== Chlorocebus sabaeus MRPS35 (Mitochondrial ribosomal protein S35) ==

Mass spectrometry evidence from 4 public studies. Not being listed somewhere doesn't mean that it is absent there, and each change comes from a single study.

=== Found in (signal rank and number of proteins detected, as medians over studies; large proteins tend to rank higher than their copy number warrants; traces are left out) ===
* Vero E6 cells — #2100 of 5100 (2 studies, 1900 to 2300)
* Vero E6 cells (Chlorocebus sabaeus with Severe acute respiratory syndrome coronavirus 2) — #2300 of 4400 (3 studies, 1100 to 2400)
* COS-7 cells — #3500 of 7900 (1 study)